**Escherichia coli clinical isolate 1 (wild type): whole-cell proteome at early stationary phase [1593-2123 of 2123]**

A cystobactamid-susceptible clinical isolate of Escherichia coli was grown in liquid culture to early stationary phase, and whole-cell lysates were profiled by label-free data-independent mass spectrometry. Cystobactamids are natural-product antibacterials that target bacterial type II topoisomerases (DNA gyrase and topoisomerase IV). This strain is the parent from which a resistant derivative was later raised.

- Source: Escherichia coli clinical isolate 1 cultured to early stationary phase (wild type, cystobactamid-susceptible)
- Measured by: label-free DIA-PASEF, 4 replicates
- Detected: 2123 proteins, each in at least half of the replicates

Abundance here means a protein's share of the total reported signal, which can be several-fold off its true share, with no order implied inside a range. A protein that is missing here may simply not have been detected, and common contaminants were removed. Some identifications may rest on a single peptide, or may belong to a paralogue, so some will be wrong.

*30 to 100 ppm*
aroC; btuR; cdh; chaC; cpxP; cusR; cvrA; cysD; dadX; dgcJ; dtpA; dtpB; fabF; feoA; gcl; glxR; gntK; gstA.
hemD; idi; iraP; iscX; katE; lnt; lomR; malI; mdaB; melA; menF; mscM; mukF; murF; napB; narX; nudF; pdeR.
pqqU; preT; purE; purK; purN; qorB; qseC; rapZ; rbbA; rbfA; rbsA; rcnR; rdgB; rimO; rof; sbmA; secB; selA.
sgrR; speG; ssuD; tatD; tcyL; torR; trpC; trpR; tsaE; ubiH; waaJ; wecF; xdhB; yccF; yceB; ychJ; ycjF; yddA.
yebV; yegS; yehX; yehZ; yfbS; yfjD; ygeN; ygfB; yidR; yieE; yjiN; ymgD; ynfG; yobA; ypdA; yphG; zapE.

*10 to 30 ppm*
aas; acrD; aldA; alsB; araF; araH; argD; argT; ariR; astB; atl; atoC; atpB; baeS; basS; bcsG; bcsQ; betI; btsR; btsS; btuD; caiF; ccmA; ccmF; cdaR; chaA; coaE.
cobC; creB; cspC; cspD; cspE; csqR; cstA; cusS; cycA; cydC; cydD; cysM; dam; dcd; dcm; dctA; dcuA; dedD; dgcF; dnaE; dnaT; dppF; dsbD; dusC; ebgR; efeB; efeO.
entA; entE; evgS; exoX; fadD; fdnI; fetB; fhuC; fimD; flk; folM; fumC; garD; garK; gcvA; gcvR; ggt; glcD; glcG; glgS; glnL; glsA2; gltD; gpsA; gudP; hcr; hipA.
hisA; hisB; hisD; hisF; hisI; hisP; hmp; hyaD; hybO; insC1/insC2/insC3/…; intB; intD; iscR; ivy; kdpB; kdsC; kduI; leuA; leuC; leuD; lhr; livK; lolA; lpxB; lpxK; macA; macB.
malS; malT; mdlB; melR; menI; metI; mglA; mlaA; mlc; mlrA; mngR; moaA; mobA; modC; mrr; mscK; msrC; murQ; mutM; nadA; nadR; nfrA; nhaB; nlpI; nrdE; nrdG; nudB.
nudE; nudJ; oppF; otnK; pabC; pal; pdeB; pdxY; pheP; phoA; pldA; plsC; plsX; plsY; pncB; polB; ppiA; priB; priC; prkB; prmC; proW; proX; proY; ptsO; purD; purM.
qmcA; radD; rbsD; rcsC; recB; recF; recR; rfaH; rhlB; rihC; rimI; rlmA; rluF; rmuC; rna; rnd; rpiR; rsmJ; rssA; rstA; ruvC; sapB; sapD; sbcC; selU; serB; serC.
sgcA; sodC; speC; sppA; srkA; tatA; tcdA; tdcF; thiB; thiG; tilS; tmcA; tmk; tolA; trmD; tusB; ubiG; ubiV; ung; uxaA; uxaB; wecC; wecD; wecE; xdhD; xylA; xylF.
xylR; yadE; yafS; yagF; yahF; yahO; yaiI; ybaM; ybbA; ybcH; ybdF; ybdK; ybeY; ybhK; ybhP; ybiO; ybiX; ybjD; ybjI; ybjX; ycaP; yccS; yceD; yceF; ycfL; yciK; yciW.
ycjV; ydcI; ydcJ; ydcS; ydfI; ydhQ; ydhT; yegD; yegH; yeiQ; yejB; yejM; yfcE; yfcZ; yfeC; yfeY; yffB; yfgG; yfhG; yfiR; ygeX; ygfM; yggT; yggU; yggX; ygiM; ygiQ.
ygiS; ygjP; ygjQ; yhaV; yhbO; yhbP; yhcC; yheO; yhjV; yiaJ; yibN; yibQ; yibT; yicN; yidE; yigZ; yihD; yihY; yijO; yjdN; yjhH; yjiE; yjiK; yjiL; yjjJ; yjjP; yjjX.
ylaC; ymdF; yncE; ynfB; yniB; yoaC; yobH; yohF; yohK; yqaB; yqeF; yqhC; yqjA; yqjC; yqjG; ytfP; zapB; zapD; znuA; zraR; zur.

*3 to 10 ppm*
acpH; allR; arfB; argI; artJ; bioH; cho; citE; cmoB; cpoB; csrD; cueR; dcuR; dgcE; dgcI; dgcN; dgoA; digH; dmsD; dsbA; eutB.
evgA; feoB; fieF; fkpB; fre; frwD; ftnB; fucP; fucR; gatD; gloB; glpF; gppA; hemH; hflD; hipB; hypF; ibaG; ilvG; ispD; kdpD.
kefB; livF; mdtC; mhpF; mlaE; moaE; modA; nlpC; nrfC; nudK; nudL; nuoE; paaB; panZ; pgpC; phoQ; ppiC; prpR; ptsA; pxpA; queG.
recC; recO; rhsA/rhsB; rlmH; rnt; rpoE; ruvA; secG; sgbH; tdcD; tonB; trxC; ttcA; ubiJ; ulaB; waaZ; xdhA; xdhC; xerD; yajR; ybhA.
ycaL; yccA; ydcK; ydhS; ydhV; yeaR; yecD; yedJ; yehF; yejE; yejK; yfeH; ygeY; ygfK; ygjH; yhcN; yibH; yihX; yjcO; ynfC; yodD.
yphC; yrfF; ysgA; ytjB; zinT; znuC.

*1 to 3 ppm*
adeQ; narJ; pbpG; phnP; pinE; rimL; sbp; ssnA; trpE; ytfR.

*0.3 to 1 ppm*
araA; oppC; rclC.